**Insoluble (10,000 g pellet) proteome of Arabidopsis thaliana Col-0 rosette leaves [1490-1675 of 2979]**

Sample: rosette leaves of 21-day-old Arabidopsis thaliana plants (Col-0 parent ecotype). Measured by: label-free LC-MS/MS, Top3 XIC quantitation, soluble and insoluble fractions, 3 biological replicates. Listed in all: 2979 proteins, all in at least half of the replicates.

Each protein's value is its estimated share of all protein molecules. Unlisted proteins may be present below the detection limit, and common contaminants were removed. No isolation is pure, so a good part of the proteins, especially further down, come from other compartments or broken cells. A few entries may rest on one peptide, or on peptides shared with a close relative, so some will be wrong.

{"gene": "SPPA", "description": "Serine protease SPPA, chloroplastic", "share (ppm)": 14, "annotated in": "plastid and chloroplast"}
{"gene": "RPS21B", "description": "Small ribosomal subunit protein eS21z", "share (ppm)": 14, "annotated in": ""}
{"gene": "DCL", "description": "Protein DCL homolog, chloroplastic", "share (ppm)": 14, "annotated in": "plastid and chloroplast"}
{"gene": "COX6A", "description": "Cytochrome c oxidase subunit 6a, mitochondrial", "share (ppm)": 14, "annotated in": "mitochondrion"}
{"gene": "At4g24930", "description": "Thylakoid lumenal 17.9 kDa protein, chloroplastic", "share (ppm)": 14, "annotated in": "plastid and chloroplast"}
{"gene": "SR1IP1", "description": "BTB/POZ domain-containing protein SR1IP1", "share (ppm)": 14, "annotated in": ""}
{"gene": "I-2", "description": "Protein phosphatase inhibitor 2", "share (ppm)": 14, "annotated in": "nucleus and cytoplasm"}
{"gene": "GSTF6", "description": "Glutathione S-transferase F6", "share (ppm)": 14, "annotated in": "cytoplasm and cytosol"}
{"gene": "CAD4", "description": "Cinnamyl alcohol dehydrogenase 4", "share (ppm)": 14, "annotated in": ""}
{"gene": "HST", "description": "Shikimate O-hydroxycinnamoyltransferase", "share (ppm)": 14, "annotated in": ""}
{"gene": "At4g11175", "description": "Translation initiation factor IF-1, chloroplastic", "share (ppm)": 14, "annotated in": "plastid and chloroplast"}
{"gene": "CYP97B3", "description": "Cytochrome P450 97B3, chloroplastic", "share (ppm)": 14, "annotated in": "plastid and chloroplast"}
{"gene": "At4g17830", "description": "Acetylornithine deacetylase", "share (ppm)": 14, "annotated in": ""}
{"gene": "ZDS1", "description": "Zeta-carotene desaturase, chloroplastic/chromoplastic", "share (ppm)": 14, "annotated in": "plastid and chloroplast"}
{"gene": "GER2", "description": "Putative GDP-L-fucose synthase 2", "share (ppm)": 14, "annotated in": ""}
{"gene": "At5g14590", "description": "Isocitrate dehydrogenase [NADP], chloroplastic/mitochondrial", "share (ppm)": 14, "annotated in": "plastid and chloroplast"}
{"gene": "UBP14", "description": "Ubiquitin carboxyl-terminal hydrolase 14", "share (ppm)": 14, "annotated in": ""}
{"gene": "HSP90-6", "description": "Heat shock protein 90-6, mitochondrial", "share (ppm)": 14, "annotated in": "mitochondrion"}
{"gene": "LTL1", "description": "GDSL esterase/lipase LTL1", "share (ppm)": 14, "annotated in": "secreted"}
{"gene": "ALDH3I1", "description": "Aldehyde dehydrogenase family 3 member I1, chloroplastic", "share (ppm)": 14, "annotated in": "plastid and chloroplast"}
{"gene": "At2g25830", "description": "Probable transcriptional regulatory protein At2g25830", "share (ppm)": 14, "annotated in": ""}
{"gene": "HACL", "description": "2-hydroxyacyl-CoA lyase", "share (ppm)": 14, "annotated in": ""}
{"gene": "EXPA6", "description": "Expansin-A6", "share (ppm)": 14, "annotated in": "secreted and cell wall"}
{"gene": "PSD3", "description": "Phosphatidylserine decarboxylase proenzyme 3", "share (ppm)": 14, "annotated in": "endoplasmic reticulum"}
{"gene": "PBG1", "description": "Proteasome subunit beta type-4", "share (ppm)": 14, "annotated in": "cytoplasm and nucleus"}
{"gene": "At5g22580", "description": "Stress-response A/B barrel domain-containing protein At5g22580", "share (ppm)": 14, "annotated in": ""}
{"gene": "ALY4", "description": "THO complex subunit 4D", "share (ppm)": 14, "annotated in": "nucleus and nucleoplasm"}
{"gene": "At2g40290", "description": "Eukaryotic translation initiation factor 2 subunit alpha homolog", "share (ppm)": 14, "annotated in": ""}
{"gene": "FKBP19", "description": "Peptidyl-prolyl cis-trans isomerase FKBP19, chloroplastic", "share (ppm)": 14, "annotated in": "plastid and chloroplast"}
{"gene": "AOC4", "description": "Allene oxide cyclase 4, chloroplastic", "share (ppm)": 13, "annotated in": "plastid and chloroplast"}
{"gene": "At2g39960", "description": "Signal peptidase complex subunit 2", "share (ppm)": 13, "annotated in": "endoplasmic reticulum"}
{"gene": "RPS7B", "description": "Small ribosomal subunit protein eS7y", "share (ppm)": 13, "annotated in": ""}
{"gene": "CSN4", "description": "COP9 signalosome complex subunit 4", "share (ppm)": 13, "annotated in": "cytoplasm and nucleus"}
{"gene": "FLA13", "description": "Fasciclin-like arabinogalactan protein 13", "share (ppm)": 13, "annotated in": "cell membrane"}
{"gene": "SPS2", "description": "Solanesyl diphosphate synthase 2, chloroplastic", "share (ppm)": 13, "annotated in": "plastid and chloroplast"}
{"gene": "EGY2", "description": "Probable zinc metalloprotease EGY2, chloroplastic", "share (ppm)": 13, "annotated in": "plastid and chloroplast"}
{"gene": "At1g73230", "description": "Nascent polypeptide-associated complex subunit beta", "share (ppm)": 13, "annotated in": ""}
{"gene": "At1g04430", "description": "Probable methyltransferase PMT8", "share (ppm)": 13, "annotated in": "Golgi"}
{"gene": "LTD", "description": "Protein LHCP TRANSLOCATION DEFECT", "share (ppm)": 13, "annotated in": "plastid and chloroplast"}
{"gene": "VLN4", "description": "Villin-4", "share (ppm)": 13, "annotated in": "cytoplasm and cytoskeleton"}
{"gene": "UXS3", "description": "UDP-glucuronic acid decarboxylase 3", "share (ppm)": 13, "annotated in": "cytoplasm"}
{"gene": "DRG3", "description": "Developmentally-regulated G-protein 3", "share (ppm)": 13, "annotated in": ""}
{"gene": "At2g33220", "description": "NADH dehydrogenase [ubiquinone] 1 alpha subcomplex subunit 13-B", "share (ppm)": 13, "annotated in": "mitochondrion"}
{"gene": "TIM8", "description": "Mitochondrial import inner membrane translocase subunit TIM8", "share (ppm)": 13, "annotated in": "mitochondrion"}
{"gene": "AMI1", "description": "Amidase 1", "share (ppm)": 13, "annotated in": "cytoplasm and nucleus"}
{"gene": "NUP155", "description": "Nuclear pore complex protein NUP155", "share (ppm)": 13, "annotated in": "nucleus and nuclear pore complex"}
{"gene": "At3g05730", "description": "Defensin-like protein 205", "share (ppm)": 13, "annotated in": "secreted"}
{"gene": "ARC5", "description": "Dynamin-like protein ARC5", "share (ppm)": 13, "annotated in": "cytoplasm and plastid"}
{"gene": "SBT1.8", "description": "Subtilisin-like protease SBT1.8", "share (ppm)": 13, "annotated in": "secreted"}
{"gene": "At1g16350", "description": "Inosine-5'-monophosphate dehydrogenase 2", "share (ppm)": 13, "annotated in": "cytoplasm"}
{"gene": "TOM5", "description": "Mitochondrial import receptor subunit TOM5 homolog", "share (ppm)": 13, "annotated in": "mitochondrion"}
{"gene": "DCD", "description": "Bifunctional D-cysteine desulfhydrase/1-aminocyclopropane-1-carboxylate deaminase, mitochondrial", "share (ppm)": 13, "annotated in": "mitochondrion"}
{"gene": "BXL4", "description": "Beta-D-xylosidase 4", "share (ppm)": 13, "annotated in": "secreted"}
{"gene": "At5g02560", "description": "Probable histone H2A.4", "share (ppm)": 13, "annotated in": "nucleus and chromosome"}
{"gene": "LRX5", "description": "Leucine-rich repeat extensin-like protein 5", "share (ppm)": 13, "annotated in": "secreted and cell wall"}
{"gene": "AER", "description": "NADPH-dependent oxidoreductase 2-alkenal reductase", "share (ppm)": 13, "annotated in": "cytoplasm and nucleus"}
{"gene": "CCD1", "description": "Carotenoid 9,10(9',10')-cleavage dioxygenase 1", "share (ppm)": 13, "annotated in": "cytoplasm"}
{"gene": "VTI11", "description": "Vesicle transport v-SNARE 11", "share (ppm)": 13, "annotated in": "Golgi and prevacuolar compartment membrane"}
{"gene": "At1g20050", "description": "Probable 3-beta-hydroxysteroid-Delta(8),Delta(7)-isomerase", "share (ppm)": 13, "annotated in": "endoplasmic reticulum"}
{"gene": "PPD2", "description": "PsbP domain-containing protein 2, chloroplastic", "share (ppm)": 13, "annotated in": "plastid and chloroplast"}
{"gene": "GSTT1", "description": "Glutathione S-transferase T1", "share (ppm)": 13, "annotated in": "nucleus and peroxisome"}
{"gene": "At2g17340", "description": "Damage-control phosphatase At2g17340", "share (ppm)": 13, "annotated in": ""}
{"gene": "SAMC1", "description": "S-adenosylmethionine carrier 1, chloroplastic/mitochondrial", "share (ppm)": 13, "annotated in": "mitochondrion and plastid"}
{"gene": "GLDH", "description": "L-galactono-1,4-lactone dehydrogenase, mitochondrial", "share (ppm)": 13, "annotated in": "mitochondrion"}
{"gene": "RPL30B", "description": "Large ribosomal subunit protein eL30y", "share (ppm)": 13, "annotated in": ""}
{"gene": "PAC", "description": "Protein PALE CRESS, chloroplastic", "share (ppm)": 13, "annotated in": "plastid and chloroplast"}
{"gene": "AIR12", "description": "Auxin-induced in root cultures protein 12", "share (ppm)": 13, "annotated in": "cell membrane"}
{"gene": "SKIP", "description": "SNW/SKI-interacting protein", "share (ppm)": 13, "annotated in": "nucleus"}
{"gene": "BAM2", "description": "Beta-amylase 2, chloroplastic", "share (ppm)": 13, "annotated in": "plastid and chloroplast"}
{"gene": "SDF2", "description": "Stromal cell-derived factor 2-like protein", "share (ppm)": 13, "annotated in": "endoplasmic reticulum"}
{"gene": "FAH", "description": "Fumarylacetoacetase", "share (ppm)": 13, "annotated in": ""}
{"gene": "PLR1", "description": "Pyridoxal reductase, chloroplastic", "share (ppm)": 12, "annotated in": "plastid and chloroplast"}
{"gene": "RRA3", "description": "Arabinosyltransferase RRA3", "share (ppm)": 12, "annotated in": "Golgi"}
{"gene": "AXS2", "description": "UDP-D-apiose/UDP-D-xylose synthase 2", "share (ppm)": 12, "annotated in": "cytoplasm"}
{"gene": "TOM20-3", "description": "Mitochondrial import receptor subunit TOM20-3", "share (ppm)": 12, "annotated in": "mitochondrion"}
{"gene": "PP2AA2", "description": "Serine/threonine-protein phosphatase 2A 65 kDa regulatory subunit A beta isoform", "share (ppm)": 12, "annotated in": "cytoplasm and cytosol"}
{"gene": "MAM1", "description": "Methylthioalkylmalate synthase 1, chloroplastic", "share (ppm)": 12, "annotated in": "plastid and chloroplast"}
{"gene": "NFD2", "description": "Protein NUCLEAR FUSION DEFECTIVE 2", "share (ppm)": 12, "annotated in": ""}
{"gene": "PDIL5-2", "description": "Protein disulfide-isomerase 5-2", "share (ppm)": 12, "annotated in": "membrane"}
{"gene": "ndhO", "description": "NAD(P)H-quinone oxidoreductase subunit O, chloroplastic", "share (ppm)": 12, "annotated in": "plastid and chloroplast"}
{"gene": "RABA1C", "description": "Ras-related protein RABA1c", "share (ppm)": 12, "annotated in": "cell membrane"}
{"gene": "SGT1B", "description": "Protein SGT1 homolog B", "share (ppm)": 12, "annotated in": "cytoplasm and nucleus"}
{"gene": "RPL7AA", "description": "Large ribosomal subunit protein eL8z", "share (ppm)": 12, "annotated in": ""}
{"gene": "XI-K", "description": "Myosin-17", "share (ppm)": 12, "annotated in": "cytoplasm"}
{"gene": "rpoA", "description": "DNA-directed RNA polymerase subunit alpha", "share (ppm)": 12, "annotated in": "plastid and chloroplast"}
{"gene": "TMN2", "description": "Transmembrane 9 superfamily member 2", "share (ppm)": 12, "annotated in": "endosome membrane and Golgi"}
{"gene": "ALS", "description": "Acetolactate synthase, chloroplastic", "share (ppm)": 12, "annotated in": "plastid and chloroplast"}
{"gene": "RABA2A", "description": "Ras-related protein RABA2a", "share (ppm)": 12, "annotated in": "endosome membrane and Golgi"}
{"gene": "P5CSB", "description": "Delta-1-pyrroline-5-carboxylate synthase B", "share (ppm)": 12, "annotated in": ""}
{"gene": "ACCT2", "description": "Acetyl-CoA acetyltransferase 2", "share (ppm)": 12, "annotated in": "cytoplasm and peroxisome"}
{"gene": "CHMP1B", "description": "ESCRT-related protein CHMP1B", "share (ppm)": 12, "annotated in": "cytoplasm and endosome membrane"}
{"gene": "ERF1-1", "description": "Eukaryotic peptide chain release factor subunit 1-1", "share (ppm)": 12, "annotated in": "cytoplasm"}
{"gene": "IGPS", "description": "Indole-3-glycerol phosphate synthase, chloroplastic", "share (ppm)": 12, "annotated in": "plastid and chloroplast"}
{"gene": "BON2", "description": "Protein BONZAI 2", "share (ppm)": 12, "annotated in": "cell membrane"}
{"gene": "PPD1", "description": "PsbP domain-containing protein 1, chloroplastic", "share (ppm)": 12, "annotated in": "plastid and chloroplast"}
{"gene": "At4g13360", "description": "3-hydroxyisobutyryl-CoA hydrolase-like protein 3, mitochondrial", "share (ppm)": 12, "annotated in": "mitochondrion"}
{"gene": "OEP163", "description": "Outer envelope pore protein 16-3, chloroplastic/mitochondrial", "share (ppm)": 12, "annotated in": "plastid and chloroplast"}
{"gene": "EMB506", "description": "Ankyrin repeat domain-containing protein EMB506, chloroplastic", "share (ppm)": 12, "annotated in": "plastid and chloroplast"}
{"gene": "GSTU13", "description": "Glutathione S-transferase U13", "share (ppm)": 12, "annotated in": "cytoplasm and cytosol"}
{"gene": "ACLA-1", "description": "ATP-citrate synthase alpha chain protein 1", "share (ppm)": 12, "annotated in": "cytoplasm and cytosol"}
{"gene": "At2g42690", "description": "Phospholipase A1-IIdelta", "share (ppm)": 12, "annotated in": "cytoplasm"}
{"gene": "GATC", "description": "Glutamyl-tRNA(Gln) amidotransferase subunit C, chloroplastic/mitochondrial", "share (ppm)": 12, "annotated in": "mitochondrion and plastid"}
{"gene": "FSD2", "description": "Superoxide dismutase [Fe] 2, chloroplastic", "share (ppm)": 12, "annotated in": "plastid and chloroplast"}
{"gene": "RABD2A", "description": "Ras-related protein RABD2a", "share (ppm)": 12, "annotated in": "Golgi"}
{"gene": "RPS23B", "description": "Small ribosomal subunit protein uS12y", "share (ppm)": 12, "annotated in": ""}
{"gene": "SAR1B", "description": "Small COPII coat GTPase SAR1B", "share (ppm)": 12, "annotated in": "endoplasmic reticulum and Golgi"}
{"gene": "GSDA", "description": "Guanosine deaminase", "share (ppm)": 12, "annotated in": "cytoplasm and nucleus"}
{"gene": "AGO4", "description": "Protein argonaute 4", "share (ppm)": 12, "annotated in": "nucleus and nucleolus"}
{"gene": "RH7", "description": "DEAD-box ATP-dependent RNA helicase 7", "share (ppm)": 12, "annotated in": "nucleus"}
{"gene": "RAP74", "description": "Transcription initiation factor IIF subunit alpha", "share (ppm)": 12, "annotated in": "nucleus"}
{"gene": "KAB1", "description": "Probable voltage-gated potassium channel subunit beta", "share (ppm)": 12, "annotated in": ""}
{"gene": "LSM5", "description": "Sm-like protein LSM5", "share (ppm)": 12, "annotated in": "cytoplasm and nucleus"}
{"gene": "MSRB1", "description": "Peptide methionine sulfoxide reductase B1, chloroplastic", "share (ppm)": 12, "annotated in": "plastid and chloroplast"}
{"gene": "SCPL49", "description": "Serine carboxypeptidase-like 49", "share (ppm)": 12, "annotated in": "secreted"}
{"gene": "SEC8", "description": "Exocyst complex component SEC8", "share (ppm)": 12, "annotated in": "cytoplasm and cytosol"}
{"gene": "LACS2", "description": "Long chain acyl-CoA synthetase 2", "share (ppm)": 12, "annotated in": "endoplasmic reticulum"}
{"gene": "GDI2", "description": "Guanosine nucleotide diphosphate dissociation inhibitor 2", "share (ppm)": 12, "annotated in": ""}
{"gene": "ABCI8", "description": "Iron-sulfur cluster assembly SufBD family protein ABCI8, chloroplastic", "share (ppm)": 12, "annotated in": "plastid and chloroplast"}
{"gene": "ARGAH2", "description": "Arginase 2, chloroplastic/mitochondrial", "share (ppm)": 12, "annotated in": "mitochondrion and plastid"}
{"gene": "LACS1", "description": "Long chain acyl-CoA synthetase 1", "share (ppm)": 12, "annotated in": "endoplasmic reticulum"}
{"gene": "CFIS2", "description": "Pre-mRNA cleavage factor Im 25 kDa subunit 2", "share (ppm)": 11, "annotated in": "nucleus"}
{"gene": "MAP1B", "description": "Methionine aminopeptidase 1B, chloroplastic", "share (ppm)": 11, "annotated in": "plastid and chloroplast"}
{"gene": "VTC4", "description": "Inositol-phosphate phosphatase", "share (ppm)": 11, "annotated in": ""}
{"gene": "RTNLB5", "description": "Reticulon-like protein B5", "share (ppm)": 11, "annotated in": "endoplasmic reticulum"}
{"gene": "MORF9", "description": "Multiple organellar RNA editing factor 9, chloroplastic", "share (ppm)": 11, "annotated in": "plastid and chloroplast"}
{"gene": "FTSH4", "description": "ATP-dependent zinc metalloprotease FTSH 4, mitochondrial", "share (ppm)": 11, "annotated in": "mitochondrion"}
{"gene": "ALDH5F1", "description": "Succinate-semialdehyde dehydrogenase, mitochondrial", "share (ppm)": 11, "annotated in": "mitochondrion"}
{"gene": "RPL13AD", "description": "Large ribosomal subunit protein uL13w", "share (ppm)": 11, "annotated in": ""}
{"gene": "4CL1", "description": "4-coumarate--CoA ligase 1", "share (ppm)": 11, "annotated in": ""}
{"gene": "At5g11770", "description": "NADH dehydrogenase [ubiquinone] iron-sulfur protein 7, mitochondrial", "share (ppm)": 11, "annotated in": "mitochondrion"}
{"gene": "ATJ2", "description": "Chaperone protein dnaJ 2", "share (ppm)": 11, "annotated in": "membrane"}
{"gene": "PIP1-3", "description": "Aquaporin PIP1-3", "share (ppm)": 11, "annotated in": "cell membrane"}
{"gene": "SR45", "description": "Serine/arginine-rich splicing factor SR45", "share (ppm)": 11, "annotated in": "nucleus and nucleoplasm"}
{"gene": "DHAR2", "description": "Glutathione S-transferase DHAR2", "share (ppm)": 11, "annotated in": "cytoplasm and cytosol"}
{"gene": "ycf4", "description": "Photosystem I assembly protein Ycf4", "share (ppm)": 11, "annotated in": "plastid and chloroplast"}
{"gene": "SSU2", "description": "3-isopropylmalate dehydratase small subunit 2", "share (ppm)": 11, "annotated in": "plastid and chloroplast"}
{"gene": "CYP19-4", "description": "Peptidyl-prolyl cis-trans isomerase CYP19-4", "share (ppm)": 11, "annotated in": "cytoplasm and membrane"}
{"gene": "At5g42100", "description": "Glucan endo-1,3-beta-glucosidase 10", "share (ppm)": 11, "annotated in": "cell membrane and cell junction"}
{"gene": "UPL2", "description": "E3 ubiquitin-protein ligase UPL2", "share (ppm)": 11, "annotated in": ""}
{"gene": "SYNC1", "description": "Asparagine--tRNA ligase, cytoplasmic 1", "share (ppm)": 11, "annotated in": "cytoplasm and cytosol"}
{"gene": "RH6", "description": "DEAD-box ATP-dependent RNA helicase 6", "share (ppm)": 11, "annotated in": "cytoplasm and p-body"}
{"gene": "CAT1", "description": "Catalase-1", "share (ppm)": 11, "annotated in": "cytoplasm"}
{"gene": "At1g04680", "description": "Probable pectate lyase 1", "share (ppm)": 11, "annotated in": ""}
{"gene": "SCPL8", "description": "Serine carboxypeptidase-like 8", "share (ppm)": 11, "annotated in": "vacuole"}
{"gene": "At1g51650", "description": "ATP synthase subunit epsilon, mitochondrial", "share (ppm)": 11, "annotated in": "mitochondrion"}
{"gene": "RPS15AA", "description": "Small ribosomal subunit protein uS8z/uS8w", "share (ppm)": 11, "annotated in": "cytoplasm"}
{"gene": "RPL34C", "description": "Large ribosomal subunit protein eL34x", "share (ppm)": 11, "annotated in": ""}
{"gene": "BIG3", "description": "Brefeldin A-inhibited guanine nucleotide-exchange protein 3", "share (ppm)": 11, "annotated in": "cytoplasm and cytosol"}
{"gene": "KEA2", "description": "K(+) efflux antiporter 2, chloroplastic", "share (ppm)": 11, "annotated in": "plastid and chloroplast"}
{"gene": "RGP5", "description": "Probable UDP-arabinopyranose mutase 5", "share (ppm)": 11, "annotated in": "cytoplasm and cytosol"}
{"gene": "TRX5", "description": "Thioredoxin H5", "share (ppm)": 11, "annotated in": "cytoplasm"}
{"gene": "HDT1", "description": "Histone deacetylase HDT1", "share (ppm)": 11, "annotated in": "nucleus and nucleolus"}
{"gene": "At1g72550", "description": "Phenylalanine--tRNA ligase beta subunit, cytoplasmic", "share (ppm)": 11, "annotated in": "cytoplasm and cytosol"}
{"gene": "TOL1", "description": "TOM1-like protein 1", "share (ppm)": 11, "annotated in": "membrane"}
{"gene": "GLL22", "description": "GDSL esterase/lipase 22", "share (ppm)": 11, "annotated in": "secreted"}
{"gene": "GPAT8", "description": "Probable glycerol-3-phosphate acyltransferase 8", "share (ppm)": 11, "annotated in": "membrane"}
{"gene": "PP2A4", "description": "Serine/threonine-protein phosphatase PP2A-4 catalytic subunit", "share (ppm)": 11, "annotated in": "cytoplasm"}
{"gene": "NAGK", "description": "Acetylglutamate kinase, chloroplastic", "share (ppm)": 11, "annotated in": "plastid and chloroplast"}
{"gene": "IMDH2", "description": "3-isopropylmalate dehydrogenase 2, chloroplastic", "share (ppm)": 11, "annotated in": "plastid and chloroplast"}
{"gene": "PDR2", "description": "Probable manganese-transporting ATPase PDR2", "share (ppm)": 11, "annotated in": "endoplasmic reticulum"}
{"gene": "ENODL17", "description": "Early nodulin-like protein 17", "share (ppm)": 11, "annotated in": "cell membrane"}
{"gene": "PIN3", "description": "Auxin efflux carrier component 3", "share (ppm)": 11, "annotated in": "cell membrane"}
{"gene": "BXL7", "description": "Probable beta-D-xylosidase 7", "share (ppm)": 11, "annotated in": "secreted and extracellular space"}
{"gene": "UVR8", "description": "Ultraviolet-B receptor UVR8", "share (ppm)": 11, "annotated in": "nucleus and cytoplasm"}
{"gene": "RS31", "description": "Serine/arginine-rich splicing factor RS31", "share (ppm)": 11, "annotated in": "nucleus and nucleoplasm"}
{"gene": "OXP1", "description": "5-oxoprolinase 1", "share (ppm)": 10, "annotated in": "cytoplasm"}
{"gene": "ACX1", "description": "Peroxisomal acyl-coenzyme A oxidase 1", "share (ppm)": 10, "annotated in": "peroxisome"}
{"gene": "BXL6", "description": "Probable beta-D-xylosidase 6", "share (ppm)": 10, "annotated in": "secreted and extracellular space"}
{"gene": "UROS", "description": "Uroporphyrinogen-III synthase, chloroplastic", "share (ppm)": 10, "annotated in": "plastid and chloroplast"}
{"gene": "At5g48480", "description": "Uncharacterized protein At5g48480", "share (ppm)": 10, "annotated in": ""}
{"gene": "CYP18-2", "description": "Peptidyl-prolyl cis-trans isomerase CYP18-2", "share (ppm)": 10, "annotated in": "cytoplasm"}
{"gene": "RPS7A", "description": "Small ribosomal subunit protein eS7z", "share (ppm)": 10, "annotated in": ""}
{"gene": "SPS4", "description": "Sucrose-phosphate synthase 4", "share (ppm)": 10, "annotated in": ""}
{"gene": "AAE15", "description": "Long-chain-fatty-acid--[acyl-carrier-protein] ligase AEE15, chloroplastic", "share (ppm)": 10, "annotated in": "plastid and chloroplast"}
{"gene": "PURA1", "description": "Transcription factor Pur-alpha 1", "share (ppm)": 10, "annotated in": "nucleus"}
{"gene": "FER1", "description": "Ferritin-1, chloroplastic", "share (ppm)": 10, "annotated in": "plastid and chloroplast"}
{"gene": "RPL8C", "description": "Large ribosomal subunit protein uL2x", "share (ppm)": 10, "annotated in": ""}
{"gene": "MVD1", "description": "Diphosphomevalonate decarboxylase MVD1, peroxisomal", "share (ppm)": 10, "annotated in": "peroxisome"}
{"gene": "PRF2", "description": "Profilin-2", "share (ppm)": 10, "annotated in": "cytoplasm and cytoskeleton"}
{"gene": "CCT6A", "description": "T-complex protein 1 subunit zeta 1", "share (ppm)": 10, "annotated in": "cytoplasm"}
{"gene": "NDC1", "description": "Alternative NAD(P)H-ubiquinone oxidoreductase C1, chloroplastic/mitochondrial", "share (ppm)": 10, "annotated in": "mitochondrion and plastid"}
{"gene": "At5g27450", "description": "Mevalonate kinase", "share (ppm)": 10, "annotated in": "cytoplasm"}
{"gene": "GAMMACA3", "description": "Gamma carbonic anhydrase 3, mitochondrial", "share (ppm)": 10, "annotated in": "mitochondrion"}
{"gene": "DPE1", "description": "4-alpha-glucanotransferase DPE1, chloroplastic/amyloplastic", "share (ppm)": 10, "annotated in": "plastid and chloroplast"}
{"gene": "AARE", "description": "Acylamino-acid-releasing enzyme", "share (ppm)": 10, "annotated in": "cytoplasm and nucleus"}
{"gene": "RPS21C", "description": "Small ribosomal subunit protein eS21y", "share (ppm)": 10, "annotated in": ""}